# Rpl10-ps14 – Ribosomal protein L10, pseudogene 14 in Rattus norvegicus

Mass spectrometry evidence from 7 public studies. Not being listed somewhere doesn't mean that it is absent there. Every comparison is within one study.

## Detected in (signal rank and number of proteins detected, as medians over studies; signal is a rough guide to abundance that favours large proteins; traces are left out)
  INS-1E cells  #220 of 10000 (1 study)
  submandibular gland  #190 of 4700 (1 study)
  blood  #180 of 1400 (1 study)
  atrial cardiomyocytes  #380 of 4400 (1 study)
  kidney  #1100 of 4900 (2 studies, 530 to 1700)

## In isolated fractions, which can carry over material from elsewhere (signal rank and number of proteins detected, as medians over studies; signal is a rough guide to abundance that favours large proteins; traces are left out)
  INS-1E cells, nucleus  #160 of 9300 (1 study)
  INS-1E cells, membranes  #200 of 9300 (1 study)
  liver, microsomes  #300 of 5400 (1 study)
  INS-1E cells, cytoplasm  #590 of 6800 (1 study)

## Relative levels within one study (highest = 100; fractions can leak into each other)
  fractions of INS-1E cells: nucleus 100, membranes 54, whole 41, cytoplasm 20

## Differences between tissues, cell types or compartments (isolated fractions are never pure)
  Rattus norvegicus; brain vs liver: 1.9-fold lower (n=3)
  Rattus norvegicus INS-1E cells; cytoplasm vs total lysate: 2.7-fold lower (n=3)
  Rattus norvegicus INS-1E cells; nucleus vs total lysate: 2.3-fold higher (n=3)
  Rattus norvegicus; kidney vs liver: 1.5-fold lower (n=3)